holn1 – CD2 antigen cytoplasmic tail-binding protein 2 homolog, Drosophila melanogaster

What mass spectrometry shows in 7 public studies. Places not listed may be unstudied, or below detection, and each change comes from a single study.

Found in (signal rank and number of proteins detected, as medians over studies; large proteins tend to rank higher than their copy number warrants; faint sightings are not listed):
- embryo — #1100 of 1600 (1 study)
- testis — #2500 of 5700 (1 study)
- S2R+ cells — #2400 of 4200 (1 study)
- prepupa — #3600 of 6900 (1 study)

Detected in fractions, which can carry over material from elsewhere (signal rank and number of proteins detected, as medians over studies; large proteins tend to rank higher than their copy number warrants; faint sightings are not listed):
- L2-4 cells, final pellet — #690 of 3300 (1 study)

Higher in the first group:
- P. entomophila infection (16 h) vs uninfected, in dissected guts of adult male Drosophila melanogaster: 1.6x (n=5)

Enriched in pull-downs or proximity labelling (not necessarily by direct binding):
- Myc::Ecd wild-type pull-down vs mock, in anti-Myc immunoprecipitates from Drosophila melanogaster S2 cells: quantified only in Ecd WT (n=4)
- Myc::Ecd del34 pull-down vs mock, in anti-Myc immunoprecipitates from Drosophila melanogaster S2 cells: quantified only in Ecd del34 (n=4)
- SmD3::HA pull-down vs no-tag control, in anti-HA pull-downs from wing imaginal discs of third-instar Drosophila melanogaster larvae: 2.5x (n=4)